# NDEL1 (Nuclear distribution protein nudE-like 1), Homo sapiens

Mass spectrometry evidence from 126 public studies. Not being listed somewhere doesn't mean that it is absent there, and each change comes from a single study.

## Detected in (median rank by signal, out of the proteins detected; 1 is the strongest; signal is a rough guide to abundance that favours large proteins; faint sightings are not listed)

  hESC-derived organoids; rank 1000 of 7200 (1 study)
  substantia nigra; rank 1400 of 5000 (2 studies, 1000 to 1800)
  prefrontal cortex; rank 2000 of 8500 (1 study)
  dorsolateral prefrontal cortex; rank 1400 of 2800 (1 study)
  IMR-90 cells; rank 2400 of 7500 (1 study)
  temporal cortex; rank 2000 of 4800 (2 studies, 1600 to 2300)
  appendix; rank 1300 of 2000 (1 study)
  CA1 region of hippocampus; rank 2100 of 5300 (1 study)
  stratum corneum; rank 1800 of 3500 (1 study)
  cerebral cortex; rank 2300 of 5500 (4 studies, 1900 to 2800)
  hippocampal graft (Homo sapiens with Mus musculus); rank 2700 of 7600 (1 study)
  motor cortex; rank 1700 of 3000 (1 study)
  chronic lymphocytic leukemia cells; rank 1800 of 3000 (1 study)
  HFFF-TERT fibroblasts (Homo sapiens with human cytomegalovirus); rank 2800 of 7300 (1 study)
  RD cells; rank 2300 of 5100 (1 study)
  cerebellum; rank 2100 of 3900 (1 study)
  medulla oblongata; rank 1800 of 2900 (1 study)
  temporal lobe; rank 2100 of 3800 (1 study)
  brain; rank 2400 of 4900 (4 studies, 1600 to 3400)
  entorhinal cortex; rank 2500 of 4800 (1 study)
  blood neutrophils; rank 2400 of 4500 (2 studies, 1400 to 3400)
  hippocampus; rank 2400 of 4200 (3 studies, 1600 to 2700)
  perirhinal cortex; rank 2600 of 4900 (1 study)
  colon organoids; rank 3000 of 6800 (1 study)
  cartilage chondrocytes; rank 2100 of 3100 (1 study)
  Mast97 cells; rank 3600 of 8700 (1 study)
  frontal cortex; rank 2400 of 3700 (4 studies, 900 to 3300)
  MAST109 cells; rank 3800 of 8700 (1 study)
  kidney tubular epithelial cells; rank 4000 of 9200 (1 study)
  EGI-1 cells; rank 3200 of 5800 (1 study)
  Caco-2 cells; rank 3100 of 5500 (2 studies, 1900 to 4400)
  midbrain organoids; rank 3500 of 6300 (1 study)
  Jurkat cells; rank 3800 of 7300 (2 studies, 3400 to 4300)
  KCNR cells; rank 4200 of 8700 (1 study)
  induced neurons; rank 4000 of 7800 (2 studies, 2800 to 5200)
  embryoid bodies; rank 4500 of 9500 (1 study)
  dentate gyrus; rank 3200 of 4900 (1 study)
  HepG2 cells; rank 3300 of 5000 (3 studies, 2100 to 4900)
  iPSC-derived neural cells; rank 4500 of 8300 (1 study)
  HFFF2 cells; rank 4000 of 6700 (1 study)
  iPSC-derived retinal pigment epithelium; rank 4300 of 7600 (1 study)
  induced pluripotent stem cells; rank 4600 of 8600 (2 studies, 4100 to 5100)
  SH-SY5Y cells; rank 4500 of 8100 (4 studies, 4200 to 6000)
  cancer cell lines; rank 4200 of 6900 (2 studies, 3700 to 4600)
  cerebral organoids; rank 4000 of 6100 (1 study)
  cholangiocytes; rank 4500 of 7500 (1 study)
  iPSC-derived dopaminergic neurons; rank 4900 of 8800 (1 study)
  fibroblasts (Homo sapiens with Murine respirovirus); rank 4500 of 7300 (1 study)
  MRC-5 cells; rank 4100 of 5900 (1 study)
  fibroblasts; rank 4600 of 7300 (1 study)
  leukemic stem/progenitor cells; rank 4800 of 7800 (1 study)
  Hep3B2.1-7 cells; rank 4400 of 6600 (1 study)
  MIA PaCa-2 cells; rank 5000 of 8600 (1 study)
  mesenchymal stem cells; rank 4300 of 6300 (1 study)
  HT-1080 cells; rank 5100 of 8900 (1 study)
  iPSC-derived neurons; rank 4700 of 7500 (2 studies, 3700 to 5800)
  cultured breast cell line; rank 4600 of 6900 (1 study)
  BE(2)-C cells; rank 4700 of 7400 (1 study)
  BT-549 cells; rank 4800 of 7500 (1 study)
  SEM cells; rank 5000 of 8100 (1 study)
  MDA-MB-231 cells; rank 4400 of 6400 (3 studies, 3600 to 6300)
  foreskin fibroblasts; rank 5300 of 9000 (1 study)
  T-REx-293 cells; rank 5300 of 8900 (1 study)
  HFFF2 cells (Homo sapiens with Human betaherpesvirus 5); rank 4700 of 6800 (1 study)
  MEL202 R625G-DEG cells; rank 5100 of 7900 (1 study)
  HFFF-TERT fibroblasts (Homo sapiens with Human betaherpesvirus 5); rank 5100 of 7800 (1 study)
  NB1 cells; rank 5300 of 8300 (2 studies, 4000 to 6600)
  Flp-In T-REx 293 cells; rank 5400 of 8300 (1 study)
  mobilized peripheral blood CD34+ cells; rank 5400 of 8300 (1 study)
  urothelial cells; rank 5200 of 7500 (1 study)
  iPSC-derived neuronal cells; rank 5200 of 7600 (1 study)
  renal proximal tubular epithelial cells; rank 5200 of 7500 (1 study)
  endothelial colony forming cells; rank 5600 of 8300 (1 study)
  blood outgrowth endothelial cells; rank 5600 of 8300 (1 study)
  liver endothelial cells; rank 5800 of 8400 (1 study)
  COR-L24 cells; rank 5800 of 8500 (1 study)
  aortic endothelial cells; rank 5800 of 8600 (1 study)
  HEK293 cells; rank 5900 of 8700 (3 studies, 4700 to 7600)
  embryonic stem cells; rank 6200 of 9300 (2 studies, 5900 to 6400)
  SW1463 cells; rank 5900 of 8600 (1 study)
  cardiac endothelial cells; rank 5900 of 8400 (1 study)
  A375 cells; rank 6200 of 9000 (1 study)
  HCT116 cells; rank 6200 of 9000 (1 study)

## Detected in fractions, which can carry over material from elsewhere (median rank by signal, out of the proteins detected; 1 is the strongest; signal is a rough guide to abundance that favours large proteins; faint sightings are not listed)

  REH cells, nucleus; rank 330 of 1400 (1 study)
  hippocampus, RIPA buffer extract; rank 1100 of 4200 (1 study)

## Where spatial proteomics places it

  centrosome; HEK293 cells

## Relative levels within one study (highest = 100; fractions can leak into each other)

  MDA-MB-157 cells 100, HCC1419 cells 88, HCC1143 cells 83, BT-20 cells 82, down to MCF7 cells 53

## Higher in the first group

  14 days of differentiation (PBS) vs undifferentiated — human neural stem cells differentiated in culture for 14 days vs human neural stem cells in culture — quantified only in PBS (n=3)
  neoplastic parenchyma vs histologically healthy acinar parenchyma — microdissected parenchymal regions of pancreas from pancreatic ductal adenocarcinoma patients — 3.4× (n=9)
  MG132 vs DMSO in complete medium — human HEK293T cells — 1.7× (n=4)
  MG132 (from 2 h after infection) vs no MG132, in vaccinia virus infection at 12 h — human HFFF-TERT fibroblasts — 1.4× (n=3)
  day 7 of neuronal induction vs undifferentiated iPSCs — human iPSC-derived cells carrying doxycycline-inducible NGN2, cultured feeder-free — 3.1× (n=3)
  day 14 of neuronal induction vs undifferentiated iPSCs — human iPSC-derived cells carrying doxycycline-inducible NGN2, cultured feeder-free — 2.6× (n=3)
  day 60 vs day 5 of maturation, wild type — human iPSC-derived cardiomyocytes — 4.1× (n=3)
  day 60 vs day 5 of maturation, cTnC D65A mutant — human iPSC-derived cardiomyocytes — 9.6× (n=3)
  day 17 of differentiation vs day 0 — human induced pluripotent stem cells differentiated into keratinocytes in culture — 2.1× (n=5)
  day 10 of neuronal differentiation vs undifferentiated iPSCs — human KOLF2.1J iPSCs differentiated into neurons in culture — 3.6× (n=5)
  day 14 of neuronal differentiation vs undifferentiated iPSCs — human KOLF2.1J iPSCs differentiated into neurons in culture — 3.1× (n=5)
  day 21 of neuronal differentiation vs undifferentiated iPSCs — human KOLF2.1J iPSCs differentiated into neurons in culture — 3.3× (n=5)
  day 13 of differentiation vs day 0 iPSCs — human Ff-I01 iPSCs differentiated into hepatocyte-like cells in 2D culture — 2.3× (n=3)
  day 17 of differentiation vs day 0 iPSCs — human Ff-I01 iPSCs differentiated into hepatocyte-like cells in 2D culture — 2.8× (n=2)
  day 21 of differentiation vs day 0 iPSCs — human Ff-I01 iPSCs differentiated into hepatocyte-like cells in 2D culture — 2.3× (n=3)
  day 15 of differentiation vs day 0, wild type — human LUHMES cells differentiated towards neurons in culture — 1.7× (n=3)
  cisplatin-resistant vs cisplatin-sensitive — human MDA-MB-231 triple-negative breast cancer cells — 2.3× (n=3)
  ALKAL2 (24 h) vs untreated — human NB1 neuroblastoma cells — 1.4× (n=2)
  3 nM carfilzomib (16 h) vs DMSO — human OPM2 multiple myeloma cells — 1.5× (n=3)
  BCL2 inhibitor (72 h) vs DMSO — human high-grade serous ovarian cancer cells — 4.3× (n=3)
  10 µM TBBPA vs DMSO (8 days) — in vitro differentiated human SGBS adipocytes — 1.7× (n=4)
  10 µM TBBPS vs DMSO (8 days) — in vitro differentiated human SGBS adipocytes — 1.8× (n=4)
  differentiated vs undifferentiated, wild type — human SH-SY5Y neuroblastoma cells — quantified only in Diff WT (n=3)
  doxycycline-induced EWSR1-FLI1 knockdown vs untreated — human SK-ES-1 Ewing sarcoma cells with doxycycline-inducible EWSR1-FLI1 shRNA — 3.8× (n=3)
  acidic pH 6.4 vs pH 7.4, both in hypoxia — human SW1222 colorectal cancer cells — 1.9× (n=3)

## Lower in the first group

  HIV-1 and SARS-CoV-2 co-infection vs mock — primary human brain astrocytes cultured from healthy cortical tissue — 1.5× (n=3)
  INCB054329 vs vehicle in DSP-corrected organoids — human pluripotent stem cell-derived cardiac organoids (DM-matured) with corrected DSP gene — 3× (n=4)
  Torin plus ATR inhibitor vs Torin alone — cultured human cells (FamC set) — 1.3× (n=4)
  day 1 vs day 0 of neuronal differentiation — H9 human embryonic stem cells differentiating into induced neurons by NGN2 induction — 1.5× (n=2)
  day 2 vs day 0 of neuronal differentiation — H9 human embryonic stem cells differentiating into induced neurons by NGN2 induction — 1.6× (n=2)
  day 4 vs day 0 of neuronal differentiation — H9 human embryonic stem cells differentiating into induced neurons by NGN2 induction — 1.8× (n=2)
  iPSC 201B7 vs parental dermal fibroblasts — human induced pluripotent stem cells 201B7 vs human dermal fibroblasts HDF1388 in culture — 1.9× (n=3)
  passage 0 vs day 17 of differentiation — human induced pluripotent stem cells differentiated into keratinocytes in culture — 2.2× (n=5)
  differentiation day 1 (24 h) vs proliferating myoblasts (day -1) — immortalized human KM155C25 skeletal muscle satellite cells — 1.6× (n=3)
  ALKAL2 with lorlatinib vs ALKAL2 alone, 24 h — human NB1 neuroblastoma cells — 1.6× (n=2)
  palbociclib alone (enlarged) vs palbociclib plus Torin1 for 6 days — human RPE1 cells arrested in G1 with palbociclib — 1.5× (n=3)
  enlarged cells vs contact-inhibited cells, both in palbociclib for 6 days — human RPE1 cells arrested in G1 with palbociclib — 2× (n=3)
  DON vs untreated — human U1 promonocytic cells latently infected with HIV-1 — 1.8× (n=3)
  DON plus prostratin vs untreated — human U1 promonocytic cells latently infected with HIV-1 — 1.6× (n=3)

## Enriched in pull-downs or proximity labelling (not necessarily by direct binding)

  GFP-NRBP1 pull-down vs wild-type cells (no GFP), both treated with 0.5 M sorbitol for 30 min — anti-GFP pull-downs from human HEK293 cells — 2× (n=5, technical repeats)

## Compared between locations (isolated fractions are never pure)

  isolated cerebral vessels vs bulk cortical tissue — cortical brain tissue of healthy adult humans — 8.3× lower (n=4)
  cultured fibroblasts vs cultured keratinocytes — Homo sapiens — 3.3× lower (n=5)

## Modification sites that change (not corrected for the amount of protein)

  S194 phosphorylation (Q9GZM8): USP7 inhibitor (2 h) vs untreated — human retinal pigment epithelial cells — 1.4× lower (n=3)
  S194 phosphorylation (Q9GZM8): USP7 inhibitor (4 h) vs untreated — human retinal pigment epithelial cells — 1.4× lower (n=2)
  S194 phosphorylation (Q9GZM8): okadaic acid vs untreated — human retinal pigment epithelial cells — 1.4× lower (n=3)
  S194 phosphorylation (Q9GZM8): kinase-dead DYRK1A(K188R)-SFB vs wild-type DYRK1A-SFB overexpression — human RPE-1 retinal pigment epithelial cells — 1.6× lower (n=4)
  S194 and/or S198 phosphorylation (Q9GZM8): CT45 siRNA vs control siRNA, carboplatin — human 59M ovarian cancer cells — 1.6× higher (n=4)
  S194 and/or S198 phosphorylation (Q9GZM8): monkeypox virus infection (12 h) vs mock — human foreskin fibroblast HFF-1 cells — 1.7× higher (n=5)
  S194 and/or S198 phosphorylation (Q9GZM8): activation for 6 h vs unstimulated — human Jurkat T cells — 2.6× higher (n=3)
  S194 and/or S198 phosphorylation (Q9GZM8): copanlisib plus subasumstat (24 h) vs vehicle control (24 h) — human pancreatic ductal adenocarcinoma cells — 1.7× lower (n=3)
  S194 and/or S198 phosphorylation (Q9GZM8): SCF (30 min) vs untreated — human skin-derived mast cells cultured from skin — 2× higher (n=3)
  S194 and/or S198 phosphorylation (Q9GZM8): SCF (30 min) vs untreated — human skin-derived mast cells cultured from foreskin tissue — 2× higher (n=3)
  S198 phosphorylation (Q9GZM8): USP7 inhibitor (4 h) vs untreated — human retinal pigment epithelial cells — 1.4× lower (n=2)
  S198 phosphorylation (Q9GZM8): okadaic acid vs untreated — human retinal pigment epithelial cells — 1.3× lower (n=3)
  S198 phosphorylation (Q9GZM8): DYRK1A(WT)-SFB overexpression vs parental — human RPE-1 retinal pigment epithelial cells — 1.8× higher (n=4)
  S198 phosphorylation (Q9GZM8): kinase-dead DYRK1A(K188R)-SFB vs wild-type DYRK1A-SFB overexpression — human RPE-1 retinal pigment epithelial cells — 1.9× lower (n=4)
  S215 phosphorylation (Q9GZM8): 10% serum (10 min) vs untreated — human BT-474 cells — 2.7× higher (n=4)
  S215 phosphorylation (Q9GZM8): 10% serum (10 min) vs untreated — human cardiac myocytes (HCM) in culture — 1.9× higher (n=4)
  S215 phosphorylation (Q9GZM8): 10% serum (10 min) vs untreated — human DLD-1 cells — 1.7× higher (n=4)
  S215 phosphorylation (Q9GZM8): DYRK1B-SFB overexpression (doxycycline, 36 h) vs DYRK1B control line — human RPE1 epithelial cells — 1.7× higher (n=2)
  S215 phosphorylation (Q9GZM8): SCF (30 min) vs untreated — human skin-derived mast cells cultured from skin — quantified only in SCF 30 min (n=3)
  S215 phosphorylation (Q9GZM8): SCF (30 min) vs untreated — human skin-derived mast cells cultured from foreskin tissue — quantified only in SCF 30 min (n=3)
  S215 and/or T219 phosphorylation (Q9GZM8): okadaic acid vs untreated — human retinal pigment epithelial cells — 1.6× higher (n=3)
  S231 phosphorylation (Q9GZM8): 10% serum (10 min) vs untreated — human DLD-1 cells — 2× lower (n=4)
  S231 phosphorylation (Q9GZM8): copanlisib (24 h) vs vehicle control (24 h) — human pancreatic ductal adenocarcinoma cells — 2× lower (n=3)
  S231 phosphorylation (Q9GZM8): copanlisib plus subasumstat (24 h) vs vehicle control (24 h) — human pancreatic ductal adenocarcinoma cells — 2.3× lower (n=3)
  S231 phosphorylation (Q9GZM8): kinase-dead DYRK1A(K188R)-SFB vs wild-type DYRK1A-SFB overexpression — human RPE-1 retinal pigment epithelial cells — 1.4× higher (n=4)
  S231 phosphorylation (Q9GZM8): 4 days vs 0 min of differentiation — human pluripotent stem cells differentiating into cerebral organoids — 1.3× lower (n=4)
  T219 phosphorylation (Q9GZM8): 10% serum (10 min) vs untreated — human DLD-1 cells — 1.9× higher (n=4)